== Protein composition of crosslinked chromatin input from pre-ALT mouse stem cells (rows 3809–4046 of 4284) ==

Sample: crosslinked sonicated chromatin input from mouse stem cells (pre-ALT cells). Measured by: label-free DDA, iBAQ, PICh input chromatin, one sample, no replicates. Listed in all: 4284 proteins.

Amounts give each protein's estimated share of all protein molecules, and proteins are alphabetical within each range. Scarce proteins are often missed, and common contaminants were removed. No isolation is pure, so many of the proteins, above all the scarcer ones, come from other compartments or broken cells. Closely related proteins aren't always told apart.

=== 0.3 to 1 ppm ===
* Acacb, Acetyl-CoA carboxylase 2 [E9Q4Z2]
* Acad10, Acyl-CoA dehydrogenase family member 10 [Q8K370]
* Acadl, Long-chain specific acyl-CoA dehydrogenase, mitochondrial [P51174]
* Actr5, Actin-related protein 5 [Q80US4]
* Adar, Double-stranded RNA-specific adenosine deaminase [Q99MU3]
* Aftph, Aftiphilin [Q80WT5]
* Akap8l, A-kinase anchor protein 8-like [Q9R0L7]
* Ankhd1, Ankyrin repeat and KH domain containing 1 [E9PUR0]
* Ankrd11, Ankyrin repeat domain-containing protein 11 [E9Q4F7]
* Ankrd35, Ankyrin repeat domain 35 [E9Q9D8]
* Apip, Methylthioribulose-1-phosphate dehydratase [Q9WVQ5]
* Arfgap1, ADP-ribosylation factor GTPase-activating protein 1 [Q9EPJ9]
* Arih2, E3 ubiquitin-protein ligase ARIH2 [Q9Z1K6]
* Armc9, LisH domain-containing protein ARMC9 [Q9D2I5]
* Atf7ip, Activating transcription factor 7-interacting protein 1 [Q7TT18]
* Atm, Serine-protein kinase ATM [Q62388]
* Atp1a3, Sodium/potassium-transporting ATPase subunit alpha-3 [Q6PIC6]
* Atrip, ATR-interacting protein [Q8BMG1]
* Bag1, BAG family molecular chaperone regulator 1 [Q60739]
* Brca2, Breast cancer type 2 susceptibility protein homolog [P97929]
* Brcc3, Lys-63-specific deubiquitinase BRCC36 [P46737]
* Brwd1, Bromodomain and WD repeat-containing protein 1 [Q921C3]
* Cab39l, Calcium-binding protein 39-like [Q9DB16]
* Carmil1, F-actin-uncapping protein LRRC16A [Q6EDY6]
* Casp7, Caspase-7 [P97864]
* Casp9, Caspase-9 [Q8C3Q9]
* Casz1, Zinc finger protein castor homolog 1 [Q9CWL2]
* Ccdc117, Coiled-coil domain-containing protein 117 [Q6PB51]
* Ccnc, Cyclin-C [Q62447]
* Ccnl2, Cyclin-L2 [Q9JJA7]
* Cdk17/Cdk18/Cdk16, Cyclin-dependent kinase 17 [Q8K0D0]
* Cdk5rap2, CDK5 regulatory subunit-associated protein 2 [Q8K389]
* Cecr2, Chromatin remodeling regulator CECR2 [E9Q2Z1]
* Cenpb, Major centromere autoantigen B [P27790]
* Cenpe, Centromere-associated protein E [Q6RT24]
* Cep170, Centrosomal protein of 170 kDa [Q6A065]
* Cfap36, Cilia- and flagella-associated protein 36 [Q8C6E0]
* Chd9, Chromodomain-helicase-DNA-binding protein 9 [Q8BYH8]
* Ciao3, Cytosolic iron-sulfur assembly component 3 [Q7TMW6]
* Ciz1, CDKN1A interacting zinc finger protein 1 [Q8VEH2]
* Crebbp, Histone lysine acetyltransferase CREBBP [P45481]
* Ctnna2, Catenin alpha-2 [Q61301]
* Dapk3, Death-associated protein kinase 3 [O54784]
* Derpc, Decreased expression in renal and prostate cancer protein [P0CG14]
* Dffb, DNA fragmentation factor subunit beta [O54788]
* Dip2b, Disco-interacting protein 2 homolog B [Q3UH60]
* Dmd, Dystrophin [P11531]
* Dmrt1, Doublesex- and mab-3-related transcription factor 1 [Q9QZ59]
* Dnaja3, DnaJ homolog subfamily A member 3, mitochondrial [Q99M87]
* Dock1, Dedicator of cytokinesis protein 1 [Q8BUR4]
* Drosha, Ribonuclease 3 [Q5HZJ0]
* DSCC1, Sister chromatid cohesion protein DCC1 [Q14AI0]
* Edrf1, Erythroid differentiation-related factor 1 [Q6GQV7]
* Eloa, Elongin-A [Q8CB77]
* Enox1, Ecto-NOX disulfide-thiol exchanger 1 [Q8BHR2]
* Ep400, E1A-binding protein p400 [Q8CHI8]
* Ercc3, General transcription and DNA repair factor IIH helicase/translocase subunit XPB [P49135]
* Ercc6, DNA excision repair protein ERCC-6 [F8VPZ5]
* Exo1, Exonuclease 1 [Q9QZ11]
* Exosc5, Exosome complex component RRP46 [Q9CRA8]
* Ezh1, Histone-lysine N-methyltransferase EZH1 [P70351]
* Fan1, Fanconi-associated nuclease 1 [Q69ZT1]
* Fancd2, Fanconi anemia group D2 protein homolog [Q80V62]
* Fat1, FAT atypical cadherin 1 [A0A087WRT4]
* Fbxo28, F-box only protein 28 [Q8BIG4]
* Fbxw8, F-box/WD repeat-containing protein 8 [Q8BIA4]
* Foxk2, Forkhead box protein K2 [Q3UCQ1]
* Foxp4, Forkhead box protein P4 [Q9DBY0]
* Gabpb2, GA-binding protein subunit beta-2 [P81069]
* Gak, Cyclin-G-associated kinase [Q99KY4]
* Gcfc2, Intron Large complex component GCFC2 [Q8BKT3]
* Gle1, mRNA export factor GLE1 [Q8R322]
* Gls, Glutaminase kidney isoform, mitochondrial [D3Z7P3]
* Gpalpp1, GPALPP motifs-containing protein 1 [Q69ZC8]
* Gpatch8, G patch domain-containing protein 8 [A2A6A1]
* Gtf2ird1, General transcription factor II-I repeat domain-containing protein 1 [Q9JI57]
* Hars2, Histidine--tRNA ligase, mitochondrial [Q99KK9]
* Hdhd5, Haloacid dehalogenase-like hydrolase domain-containing 5 [Q91WM2]
* Herc1, HECT-type E3 ubiquitin transferase [E9PZP8]
* Hpdl, 4-hydroxyphenylpyruvate dioxygenase-like protein [Q8K248]
* Hrob, Homologous recombination OB-fold protein [Q32P12]
* Hsf2bp, Heat shock factor 2-binding protein [Q9D4G2]
* Hspa4l, Heat shock 70 kDa protein 4L [P48722]
* Hykk, Hydroxylysine kinase [Q5U5V2]
* Imp3, U3 small nucleolar ribonucleoprotein protein IMP3 [Q921Y2]
* Itpr1, Inositol 1,4,5-trisphosphate-gated calcium channel ITPR1 [P11881]
* Itpr3, Inositol 1,4,5-trisphosphate-gated calcium channel ITPR3 [P70227]
* Kansl1, KAT8 regulatory NSL complex subunit 1 [Q80TG1]
* Kat2a, Histone acetyltransferase KAT2A [Q9JHD2]
* Kbtbd8, Kelch repeat and BTB domain-containing protein 8 [Q3UQV5]
* Kidins220, Kinase D-interacting substrate of 220 kDa [E9Q9B7]
* Kif18a, Kinesin-like protein KIF18A [Q91WD7]
* Kif18b, Kinesin-like protein KIF18B [Q6PFD6]
* Kif7, Kinesin-like protein KIF7 [B7ZNG0]
* Knl1, Outer kinetochore KNL1 complex subunit KNL1 [Q66JQ7]
* Kti12, Protein KTI12 homolog [Q9D1R2]
* Lcmt2, tRNA wybutosine-synthesizing protein 4 [Q8BYR1]
* Ldb1, LIM domain-binding protein 1 [P70662]
* Letm1, Mitochondrial proton/calcium exchanger protein [Q9Z2I0]
* Lnpep, Leucyl-cystinyl aminopeptidase [Q8C129]
* Lpp, Lipoma-preferred partner homolog [Q8BFW7]
* Lrba, Lipopolysaccharide-responsive and beige-like anchor protein [Q9ESE1]
* Lrrc34, Leucine-rich repeat-containing protein 34 [Q9DAM1]
* Ly75, Lymphocyte antigen 75 [Q60767]
* Maml1, Mastermind-like protein 1 [Q6T264]
* Map3k3, Mitogen-activated protein kinase kinase kinase 3 [Q61084]
* Map4k1, Mitogen-activated protein kinase kinase kinase kinase 1 [P70218]
* Marchf7, E3 ubiquitin-protein ligase MARCHF7 [Q9WV66]
* Mbip, MAP3K12-binding inhibitory protein 1 [Q99LQ1]
* Med14, Mediator of RNA polymerase II transcription subunit 14 [A2ABV5]
* Med23, Mediator of RNA polymerase II transcription subunit 23 [Q80YQ2]
* Mindy3, Ubiquitin carboxyl-terminal hydrolase MINDY-3 [Q9CV28]
* Mnt, Max-binding protein MNT [O08789]
* Mpp1, 55 kDa erythrocyte membrane protein [P70290]
* Mroh1, Maestro heat-like repeat-containing protein family member 1 [E0CZ22]
* Mybl2, Myb-related protein B [P48972]
* Mynn, Myoneurin [Q99MD8]
* Mysm1, Deubiquitinase MYSM1 [Q69Z66]
* Nagk, N-acetyl-D-glucosamine kinase [Q9QZ08]
* Ncapd3, Condensin-2 complex subunit D3 [Q6ZQK0]
* Ncapg2, Condensin-2 complex subunit G2 [Q6DFV1]
* Ncoa1, Nuclear receptor coactivator 1 [P70365]
* Ncor1, Nuclear receptor corepressor 1 [Q60974]
* Neil2, Endonuclease 8-like 2 [Q6R2P8]
* Nepro, Nucleolus and neural progenitor protein [Q8R2U2]
* Nipbl, Nipped-B-like protein [Q6KCD5]
* Nktr, NK-tumor recognition protein [P30415]
* Nol10, Nucleolar protein 10 [Q5RJG1]
* Nol8, Nucleolar protein 8 [Q3UHX0]
* Npat, Protein NPAT [Q8BMA5]
* Nsd1, Histone-lysine N-methyltransferase, H3 lysine-36 specific [O88491]
* Nsd3, Histone-lysine N-methyltransferase NSD3 [Q6P2L6]
* Nsun5, 28S rRNA (cytosine-C(5))-methyltransferase [Q8K4F6]
* Ogfr, Opioid growth factor receptor [Q99PG2]
* Oip5, Protein Mis18-beta [A2AQ14]
* Pagr1a, PAXIP1-associated glutamate-rich protein 1A [Q99L02]
* Pan2, PAN2-PAN3 deadenylation complex catalytic subunit Pan2 [Q8BGF7]
* Paxip1, PAX-interacting protein 1 [Q6NZQ4]
* Pcf11, Pre-mRNA cleavage complex 2 protein Pcf11 [G3X9Z4]
* Phax, Phosphorylated adapter RNA export protein [Q9JJT9]
* Phf10, PHD finger protein 10 [Q9D8M7]
* Phf11, PHD finger protein 11 [A6H5X4]
* Phf12, PHD finger protein 12 [Q5SPL2]
* Phf21a, PHD finger protein 21A [Q6ZPK0]
* Phip, PH-interacting protein [Q8VDD9]
* Pikfyve, 1-phosphatidylinositol 3-phosphate 5-kinase [Q9Z1T6]
* Pkn1, Serine/threonine-protein kinase N1 [P70268]
* Pkp1, Plakophilin-1 [P97350]
* Pla2g6, 85/88 kDa calcium-independent phospholipase A2 [P97819]
* Plekhm1, Pleckstrin homology domain-containing family M member 1 [Q7TSI1]
* Plxnb2, Plexin-B2 [B2RXS4]
* Ppm1d, Protein phosphatase 1D [Q9QZ67]
* Prkar2a, cAMP-dependent protein kinase type II-alpha regulatory subunit [P12367]
* Prmt6, Protein arginine N-methyltransferase 6 [Q6NZB1]
* Prmt9, Protein arginine N-methyltransferase 9 [Q3U3W5]
* Prpf39, Pre-mRNA-processing factor 39 [Q8K2Z2]
* Prr14l, Proline rich 14-like [E9Q7C4]
* Ptov1, Prostate tumor-overexpressed gene 1 protein homolog [Q91VU8]
* Pus3, tRNA pseudouridine(38/39) synthase [Q9JI38]
* Pwwp2a, PWWP domain-containing protein 2A [Q69Z61]
* Q9CWU4, UPF0690 protein C1orf52 homolog
* Rad51b, DNA repair protein RAD51 homolog 2 [O35719]
* Rad51c, DNA repair protein RAD51 homolog 3 [Q924H5]
* Rere, Arginine-glutamic acid dipeptide repeats protein [Q80TZ9]
* Rexo1, RNA exonuclease 1 homolog [Q7TT28]
* Rigi, Antiviral innate immune response receptor RIG-I [Q6Q899]
* Rmi2, RecQ-mediated genome instability protein 2 [Q3UPE3]
* Rnf113a2, Ring finger protein 113A2 [Q14B01]
* Rnf187, E3 ubiquitin-protein ligase RNF187 [Q8BFX1]
* Rnf216, E3 ubiquitin-protein ligase RNF216 [P58283]
* Rngtt, mRNA-capping enzyme [O55236]
* Rock2, Rho-associated protein kinase 2 [P70336]
* Rps6ka4, Ribosomal protein S6 kinase alpha-4 [Q9Z2B9]
* Rragc/Rragd, Ras-related GTP-binding protein C [Q99K70]
* Samd4b, Protein Smaug homolog 2 [Q80XS6]
* Scly, Selenocysteine lyase [Q9JLI6]
* Scml2, Scm polycomb group protein like 2 [B1AVB3]
* Sdcbp, Syntenin-1 [O08992]
* Sdr9c7, Short-chain dehydrogenase/reductase family 9C member 7 [Q8K3P0]
* Selenoh, Selenoprotein H [Q3UQA7]
* Senp6, Sentrin-specific protease 6 [Q6P7W0]
* Serpinb1a, Leukocyte elastase inhibitor A [Q9D154]
* Setd2, Histone-lysine N-methyltransferase SETD2 [E9Q5F9]
* Shprh, E3 ubiquitin-protein ligase SHPRH [Q7TPQ3]
* Sin3b, Paired amphipathic helix protein Sin3b [Q62141]
* Slc12a2, Solute carrier family 12 member 2 [P55012]
* Slc1a7, Excitatory amino acid transporter 5 [Q8JZR4]
* Smarcc2, SWI/SNF complex subunit SMARCC2 [Q6PDG5]
* Smg1, Serine/threonine-protein kinase SMG1 [Q8BKX6]
* Snx15, Sorting nexin-15 [Q91WE1]
* Spats2, Spermatogenesis-associated serine-rich protein 2 [Q8K1N4]
* Srbd1, S1 RNA-binding domain-containing protein 1 [Q497V5]
* Srcap, Snf2-related CREBBP activator protein [A0A087WQ44]
* Stag2, Cohesin subunit SA-2 [O35638]
* Sugp1, SURP and G-patch domain-containing protein 1 [Q8CH02]
* Taf1, Transcription initiation factor TFIID subunit 1 [Q80UV9]
* Taf4, TATA-box binding protein associated factor 4 [E9QAP7]
* Tax1bp3, Tax1-binding protein 3 [Q9DBG9]
* Tbc1d13, TBC1 domain family member 13 [Q8R3D1]
* Tcf12, Transcription factor 12 [Q61286]
* Tcf20, Transcription factor 20 [Q9EPQ8]
* Tcf7l1, Transcription factor 7-like 1 [Q9Z1J1]
* Tent2, Poly(A) RNA polymerase GLD2 [Q91YI6]
* Tgfbi, Transforming growth factor-beta-induced protein ig-h3 [P82198]
* Tgs1, Trimethylguanosine synthase [Q923W1]
* Tinf2, TERF1-interacting nuclear factor 2 [Q9QXG9]
* Top3a, DNA topoisomerase 3-alpha [O70157]
* Trafd1, TRAF-type zinc finger domain-containing protein 1 [Q3UDK1]
* Trappc8, Trafficking protein particle complex 8 [A0A286YCX6]
* Trip4, Activating signal cointegrator 1 [Q9QXN3]
* Trmt13, tRNA:m(4)X modification enzyme TRM13 homolog [Q8BYH3]
* Uaca, Uveal autoantigen with coiled-coil domains and ankyrin repeats [Q8CGB3]
* Ubr1, E3 ubiquitin-protein ligase UBR1 [O70481]
* Uimc1, BRCA1-A complex subunit RAP80 [Q5U5Q9]
* Urb2, URB2 ribosome biogenesis 2 homolog (S. cerevisiae) [E9Q7L1]
* Usp3, Ubiquitin carboxyl-terminal hydrolase 3 [Q91W36]
* Vps13c, Intermembrane lipid transfer protein VPS13C [Q8BX70]
* Vps35l, VPS35 endosomal protein-sorting factor-like [Q8BWQ6]
* Vps72, Vacuolar protein sorting-associated protein 72 homolog [Q62481]
* Vrtn, Vertnin [Q3SYK4]
* Wdr45b, WD repeat domain phosphoinositide-interacting protein 3 [Q9CR39]
* Wnk3, Serine/threonine-protein kinase WNK3 [Q80XP9]
* Wrn, Bifunctional 3'-5' exonuclease/ATP-dependent helicase WRN [O09053]
* Xpc, DNA repair protein complementing XP-C cells homolog [P51612]
* Yeats2, YEATS domain-containing protein 2 [Q3TUF7]
* Zbed6, Zinc finger BED domain-containing protein 6 [D2EAC2]
* Zc3h8, Zinc finger CCCH domain-containing protein 8 [Q9JJ48]
* Zfp105, Zinc finger protein 105 [G3X9I0]
* Zfp820, Zinc finger protein 820 [A0A3B2W7H5]
* Zfp869, Zinc finger protein 869 [Q9DC47]
* Zftraf1, Zinc finger TRAF-type-containing protein 1 [P0DW87]
* Znf280c, Zinc finger protein 280C [Q6P3Y5]
* Znf281, Zinc finger protein 281 [Q99LI5]
* Znf512b [Q6PHP4]
* Znf532, Zinc finger protein 532 [Q6NXK2]
* Znf609, Zinc finger protein 609 [Q8BZ47]
* Znf655, Zinc finger protein 655 [Q9CZP3]
* Znf865, Zinc finger protein 865 [Q3U3I9]